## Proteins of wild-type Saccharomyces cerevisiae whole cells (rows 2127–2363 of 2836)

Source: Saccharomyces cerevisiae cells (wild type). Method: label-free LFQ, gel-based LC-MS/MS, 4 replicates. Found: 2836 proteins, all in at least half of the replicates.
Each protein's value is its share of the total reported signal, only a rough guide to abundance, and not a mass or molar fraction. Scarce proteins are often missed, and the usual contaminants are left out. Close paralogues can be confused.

rank	gene	protein	abundance (ppm)	detected in
2127	YMC1	Mitochondrial glycine transporter YMC1	14	4/4
2128	SWI6	Regulatory protein SWI6	14	4/4
2129	VAR1	Small ribosomal subunit protein uS3m	14	4/4
2130	NMD2	Nonsense-mediated mRNA decay protein 2	14	4/4
2131	FSH2	Family of serine hydrolases 2	14	4/4
2132	TMT1	Trans-aconitate 3-methyltransferase	14	4/4
2133	SRC1	Inner nuclear membrane protein SRC1	14	4/4
2134	CDC14	Tyrosine-protein phosphatase CDC14	14	4/4
2135	MRP21	Small ribosomal subunit protein bS21m	14	4/4
2136	SDT1	Suppressor of disruption of TFIIS	14	4/4
2137	EDC1	Enhancer of mRNA-decapping protein 1	14	4/4
2138	CDC24	Cell division control protein 24	14	4/4
2139	MNL2	Putative endoplasmic reticulum mannosidase MNL2	14	4/4
2140	DPB4	DNA polymerase epsilon subunit D	14	4/4
2141	SCC2	Sister chromatid cohesion protein 2	14	4/4
2142	CGI121	EKC/KEOPS complex subunit CGI121	14	4/4
2143	RRP40	Exosome complex component RRP40	14	4/4
2144	TFB3	RNA polymerase II transcription factor B subunit 3	14	3/4
2145	PSK1	Serine/threonine-protein kinase PSK1	13	4/4
2146	YGL242C	Ankyrin repeat-containing protein YGL242C	13	3/4
2147	SPT8	SAGA complex subunit SPT8	13	4/4
2148	EFM4	Protein-lysine N-methyltransferase EFM4	13	4/4
2149	MTR2	mRNA transport regulator MTR2	13	4/4
2150	PAH1	Phosphatidic acid phosphohydrolase 1	13	4/4
2151	SMF3	Iron transporter SMF3	13	4/4
2152	BAP2	Leu/Val/Ile amino-acid permease	13	4/4
2153	SEC5	Exocyst complex component SEC5	13	4/4
2154	NRP1	Putative RNA-binding protein involved in heterochromatin assembly	13	3/4
2155	TRS120	Trafficking protein particle complex II-specific subunit 120	13	4/4
2156	YGR017W	Uncharacterized protein YGR017W	13	4/4
2157	YHR127W	Uncharacterized protein YHR127W	13	4/4
2158	STE2	Pheromone alpha factor receptor	13	4/4
2159	CSC1	Calcium permeable stress-gated cation channel 1	13	4/4
2160	YDL085C-A	SERF-like protein YDL085C-A	13	4/4
2161	TRM9	tRNA (carboxymethyluridine(34)-5-O)-methyltransferase	13	4/4
2162	MHR1	Large ribosomal subunit protein mL67	13	4/4
2163	BIM1	Protein BIM1	13	4/4
2164	TAF10	SAGA complex/transcription factor TFIID complex subunit TAF10	13	4/4
2165	HIF1	HAT1-interacting factor 1	13	4/4
2166	SPT4	Transcription elongation factor SPT4	13	4/4
2167	MVP1	Sorting nexin MVP1	13	4/4
2168	PTK2	Serine/threonine-protein kinase PTK2/STK2	13	4/4
2169	GRX6	Monothiol glutaredoxin-6	13	4/4
2170	ERV29	ER-derived vesicles protein ERV29	13	3/4
2171	PBP2	PAB1-binding protein 2	13	3/4
2172	BOI1	BEM1-interacting protein 1	13	4/4
2173	PSP1	Protein PSP1	13	3/4
2174	SEM1	26S proteasome complex subunit SEM1	13	4/4
2175	IMP2'	Sugar utilization regulatory protein IMP2	13	4/4
2176	VRP1	Verprolin	13	4/4
2177	CDC36	General negative regulator of transcription subunit 2	13	4/4
2178	BUL1	Ubiquitin ligase-binding protein BUL1	13	4/4
2179	HST2	NAD-dependent protein deacetylase HST2	13	4/4
2180	OM14	Mitochondrial outer membrane protein OM14	13	4/4
2181	RPO41	DNA-directed RNA polymerase, mitochondrial	13	3/4
2182	PHA2	Probable prephenate dehydratase	13	4/4
2183	MLF3	Protein MLF3	13	3/4
2184	SNF12	Transcription regulatory protein SNF12	13	4/4
2185	CHS3	Chitin synthase 3	13	4/4
2186	YAP1	AP-1-like transcription factor YAP1	13	4/4
2187	SNL1	HSP70 co-chaperone SNL1	13	4/4
2188	SNX4	Sorting nexin-4	13	4/4
2189	STV1	V-type proton ATPase subunit a, Golgi isoform	13	4/4
2190	PGC1	Phosphatidylglycerol phospholipase C	13	4/4
2191	ECM31	3-methyl-2-oxobutanoate hydroxymethyltransferase	13	4/4
2192	IRC5	Uncharacterized ATP-dependent helicase IRC5	13	4/4
2193	PRP11	Pre-mRNA-splicing factor PRP11	12	3/4
2194	VAM7	Vacuolar morphogenesis protein 7	12	4/4
2195	RNH202	Ribonuclease H2 subunit B	12	4/4
2196	GPI16	GPI transamidase component GPI16	12	4/4
2197	LSM1	LSM1-LSM7 complex subunit LSM1	12	4/4
2198	YUH1	Ubiquitin carboxyl-terminal hydrolase YUH1	12	4/4
2199	PPM1	Leucine carboxyl methyltransferase 1	12	4/4
2200	IOC2	ISWI one complex protein 2	12	4/4
2201	UBC7	Ubiquitin-conjugating enzyme E2 7	12	3/4
2202	CUE1	Coupling of ubiquitin conjugation to ER degradation protein 1	12	3/4
2203	TSR2	Pre-rRNA-processing protein TSR2	12	3/4
2204	UTP23	rRNA-processing protein UTP23	12	4/4
2205	MOT3	Transcriptional activator/repressor MOT3	12	3/4
2206	RTR1	RNA polymerase II subunit B1 CTD phosphatase RTR1	12	3/4
2207	RCY1	Recyclin-1	12	4/4
2208	PXP1	2-hydroxyacyl-CoA lyase	12	3/4
2209	VID22	Vacuolar import and degradation protein 22	12	3/4
2210	PUP3	Proteasome subunit beta type-3	12	4/4
2211	TY1B-OL	Transposon Ty1-OL Gag-Pol polyprotein	12	4/4
2212	YHR045W	Putative uncharacterized protein YHR045W	12	4/4
2213	MPD1	Protein disulfide-isomerase MPD1	12	4/4
2214	CUS1	Cold sensitive U2 snRNA suppressor 1	12	3/4
2215	RFA3	Replication factor A protein 3	12	4/4
2216	ERV41	ER-derived vesicles protein ERV41	12	4/4
2217	SHE4	SWI5-dependent HO expression protein 4	12	4/4
2218	PAN2	PAN2-PAN3 deadenylation complex catalytic subunit PAN2	12	4/4
2219	YND1	Golgi apyrase	12	3/4
2220	MRPL20	Large ribosomal subunit protein mL58	12	3/4
2221	YPK3	Serine/threonine-protein kinase YPK3	12	4/4
2222	YBR241C	Probable metabolite transport protein YBR241C	12	2/4
2223	SKG3	Protein SKG3	12	2/4
2224	NBA1	Protein NBA1	12	4/4
2225	MSN4	Zinc finger protein MSN4	12	4/4
2226	ELP6	Elongator complex protein 6	12	4/4
2227	SEG1	Eisosome protein SEG1	12	4/4
2228	YLR126C	Putative glutamine amidotransferase YLR126C	12	4/4
2229	PTH2	Peptidyl-tRNA hydrolase 2	12	4/4
2230	SRY1	L-threo-3-hydroxyaspartate ammonia-lyase	12	4/4
2231	ADA2	SAGA complex subunit ADA2	12	4/4
2232	KSS1	Mitogen-activated protein kinase KSS1	12	4/4
2233	CRH1	Congo red hypersensitive protein 1	12	4/4
2234	COG3	Conserved oligomeric Golgi complex subunit 3	12	4/4
2235	SWA2	Auxilin-like clathrin uncoating factor SWA2	12	4/4
2236	RRF1	Ribosome-recycling factor, mitochondrial	12	4/4
2237	SIR2	NAD-dependent histone deacetylase SIR2	12	4/4
2238	GRS2	Glycine--tRNA ligase 2	12	3/4
2239	MRPL19	Large ribosomal subunit protein uL11m	12	4/4
2240	SLH1	RQC trigger complex helicase SLH1	12	4/4
2241	NUF2	Kinetochore protein NUF2	12	2/4
2242	PDE2	3',5'-cyclic-nucleotide phosphodiesterase 2	12	4/4
2243	GYP1	GTPase-activating protein GYP1	12	3/4
2244	TRS23	Trafficking protein particle complex subunit 23	12	4/4
2245	YLR413W	Cell membrane protein YLR413W	12	4/4
2246	MDG1	Signal transduction protein MDG1	12	4/4
2247	IES3	Ino eighty subunit 3	12	3/4
2248	HDA1	Histone deacetylase HDA1	12	4/4
2249	AIM18	Altered inheritance of mitochondria protein 18, mitochondrial	12	4/4
2250	ELF1	Transcription elongation factor 1	12	4/4
2251	GGA1	ADP-ribosylation factor-binding protein GGA1	12	4/4
2252	RAD1	DNA repair protein RAD1	12	3/4
2253	COG8	Conserved oligomeric Golgi complex subunit 8	12	4/4
2254	PKC1	Protein kinase C-like 1	12	4/4
2255	TPO3	Polyamine transporter 3	12	4/4
2256	SNP1	U1 small nuclear ribonucleoprotein 70 kDa homolog	11	4/4
2257	PEA2	Protein PEA2	11	4/4
2258	NCS2	Cytoplasmic tRNA 2-thiolation protein 2	11	4/4
2259	TSC10	3-ketodihydrosphingosine reductase TSC10	11	4/4
2260	RCO1	Transcriptional regulatory protein RCO1	11	4/4
2261	MRPL40	Large ribosomal subunit protein uL24m	11	4/4
2262	EPT1	Choline/ethanolaminephosphotransferase 1	11	4/4
2263	FTH1	Iron transporter FTH1	11	4/4
2264	SAM35	Sorting assembly machinery 35 kDa subunit	11	4/4
2265	UBP8	Ubiquitin carboxyl-terminal hydrolase 8	11	4/4
2266	SBE22	Protein SBE22	11	4/4
2267	CTR1	Copper transport protein CTR1	11	4/4
2268	SLM4	Protein SLM4	11	3/4
2269	MEH1	Protein MEH1	11	4/4
2270	FIS1	Mitochondrial fission 1 protein	11	4/4
2271	BEM1	Bud emergence protein 1	11	4/4
2272	BUD3	Bud site selection protein 3	11	4/4
2273	FCP1	RNA polymerase II subunit A C-terminal domain phosphatase	11	4/4
2274	CDC1	Cell division control protein 1	11	4/4
2275	TMN3	Transmembrane 9 superfamily member 3	11	3/4
2276	GCN2	eIF-2-alpha kinase GCN2	11	4/4
2277	ADH5	Alcohol dehydrogenase 5	11	4/4
2278	SEC10	Exocyst complex component SEC10	11	4/4
2279	NHP6A	Non-histone chromosomal protein 6A	11	2/4
2280	DIP5	Dicarboxylic amino acid permease	11	4/4
2281	MIC10	MICOS complex subunit MIC10	11	4/4
2282	EAF3	Chromatin modification-related protein EAF3	11	4/4
2283	SKI7	Superkiller protein 7	11	4/4
2284	LNP1	Endoplasmic reticulum junction formation protein lunapark	11	4/4
2285	YLF2	Obg-like ATPase homolog	11	4/4
2286	SNX3	Sorting nexin-3	11	4/4
2287	SMC4	Structural maintenance of chromosomes protein 4	11	4/4
2288	CBP2	Cytochrome B pre-mRNA-processing protein 2	11	4/4
2289	PMT3	Dolichyl-phosphate-mannose--protein mannosyltransferase 3	11	4/4
2290	PDE1	3',5'-cyclic-nucleotide phosphodiesterase 1	11	4/4
2291	MRPS28	Small ribosomal subunit protein uS15m	11	4/4
2292	TAF8	Transcription initiation factor TFIID subunit 8	11	4/4
2293	OXA1	Mitochondrial inner membrane protein OXA1	11	4/4
2294	OPI10	Protein OPI10	11	4/4
2295	PEX14	Peroxisomal membrane protein PEX14	11	4/4
2296	VPS53	Vacuolar protein sorting-associated protein 53	11	4/4
2297	PLP1	Phosducin-like protein 1	11	4/4
2298	SKG1	Suppressor of lethality of KEX2 GAS1 double null mutant protein 1	11	3/4
2299	SPB4	ATP-dependent rRNA helicase SPB4	11	4/4
2300	MRPL33	Large ribosomal subunit protein uL30m	11	3/4
2301	MAK11	Protein MAK11	11	4/4
2302	MRX12	MIOREX complex component 12	11	4/4
2303	PPM2	tRNA wybutosine-synthesizing protein 4	11	4/4
2304	CDC50	Phospholipid-transporting ATPase accessory subunit CDC50	11	4/4
2305	YMR130W	Uncharacterized protein YMR130W	11	3/4
2306	CAB3	Coenzyme A biosynthesis protein 3	11	4/4
2307	RRP46	Exosome complex component RRP46	11	3/4
2308	YMC2	Carrier protein YMC2, mitochondrial	11	4/4
2309	TFB6	General transcription and DNA repair factor IIH subunit TFB6	11	4/4
2310	YLR225C	Uncharacterized SVF1-like protein YLR225C	11	3/4
2311	STE4	Guanine nucleotide-binding protein subunit beta	11	4/4
2312	ERG24	Delta(14)-sterol reductase ERG24	11	4/4
2313	ATM1	Iron-sulfur clusters transporter ATM1, mitochondrial	11	4/4
2314	TOM22	Mitochondrial import receptor subunit TOM22	11	3/4
2315	SAM50	Sorting assembly machinery 50 kDa subunit	11	4/4
2316	APM3	AP-3 complex subunit mu	10	4/4
2317	COX5A	Cytochrome c oxidase subunit 5A, mitochondrial	10	3/4
2318	LYP1	Lysine-specific permease	10	4/4
2319	CHS1	Chitin synthase 1	10	3/4
2320	LOA1	Lysophosphatidic acid:oleoyl-CoA acyltransferase 1	10	4/4
2321	FBP26	Fructose-2,6-bisphosphatase	10	4/4
2322	RIB2	Bifunctional protein RIB2	10	4/4
2323	CFT2	Cleavage factor two protein 2	10	4/4
2324	SOK1	Protein SOK1	10	3/4
2325	UTP30	Ribosome biogenesis protein UTP30	10	4/4
2326	VTA1	Vacuolar protein sorting-associated protein VTA1	10	2/4
2327	LCB3	Dihydrosphingosine 1-phosphate phosphatase LCB3	10	3/4
2328	CLP1	mRNA cleavage and polyadenylation factor CLP1	10	4/4
2329	DUG3	Probable glutamine amidotransferase DUG3	10	4/4
2330	NST1	Stress response protein NST1	10	4/4
2331	CST6	ATF/CREB activator 2	10	4/4
2332	TFA1	Transcription initiation factor IIE subunit alpha	10	4/4
2333	CTS1	Endochitinase	10	2/4
2334	MCM7	DNA replication licensing factor MCM7	10	4/4
2335	DAD3	DASH complex subunit DAD3	10	4/4
2336	KOG1	Target of rapamycin complex 1 subunit KOG1	10	4/4
2337	HXT3	Low-affinity glucose transporter HXT3	10	4/4
2338	MRPL11	Large ribosomal subunit protein uL10m	10	4/4
2339	REX2	Oligoribonuclease, mitochondrial	10	4/4
2340	RMD1	Sporulation protein RMD1	10	4/4
2341	RTC1	Restriction of telomere capping protein 1	10	2/4
2342	TRS130	Trafficking protein particle complex II-specific subunit 130	10	4/4
2343	TIM10	Mitochondrial import inner membrane translocase subunit TIM10	10	4/4
2344	LAG2	Cullin-associated NEDD8-dissociated protein 1 homolog	10	3/4
2345	CYR1	Adenylate cyclase	10	4/4
2346	RSC1	Chromatin structure-remodeling complex subunit RSC1	10	4/4
2347	HUB1	Ubiquitin-like modifier HUB1	10	3/4
2348	YDR476C	Uncharacterized protein YDR476C	9.9	4/4
2349	FMP27	Protein FMP27, mitochondrial	9.9	4/4
2350	PDC2	Protein PDC2	9.9	3/4
2351	FRQ1	Calcium-binding protein NCS-1	9.9	4/4
2352	TFC1	Transcription factor tau 95 kDa subunit	9.9	4/4
2353	CCL1	Cyclin CCL1	9.9	4/4
2354	KSP1	Serine/threonine-protein kinase KSP1	9.8	3/4
2355	ATG8	Autophagy-related protein 8	9.8	3/4
2356	YKL091C	CRAL-TRIO domain-containing protein YKL091C	9.8	4/4
2357	PEP5	E3 ubiquitin-protein ligase PEP5	9.8	4/4
2358	ACL4	Assembly chaperone of RPL4	9.8	2/4
2359	YOS9	Protein OS-9 homolog	9.7	3/4
2360	KEI1	Inositol phosphorylceramide synthase regulatory subunit KEI1	9.7	4/4
2361	HSH155	U2 snRNP component HSH155	9.7	4/4
2362	NCS6	Cytoplasmic tRNA 2-thiolation protein 1	9.7	4/4
2363	YML020W	Uncharacterized protein YML020W	9.7	4/4